Title: Arabidopsis thaliana At2g35440 – Catalytic/ hydrolase

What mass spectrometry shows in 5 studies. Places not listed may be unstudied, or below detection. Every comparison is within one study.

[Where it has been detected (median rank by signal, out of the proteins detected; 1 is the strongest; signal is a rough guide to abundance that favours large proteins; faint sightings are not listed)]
seedling | #3000 of 5300 (2 studies, 2000 to 4000)
whole plant | #4700 of 10000 (1 study)
seed | #4100 of 7800 (1 study)

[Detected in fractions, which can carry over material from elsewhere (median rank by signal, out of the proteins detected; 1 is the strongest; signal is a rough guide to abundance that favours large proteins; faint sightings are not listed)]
cell suspension culture, soluble fraction | #1600 of 6000 (1 study)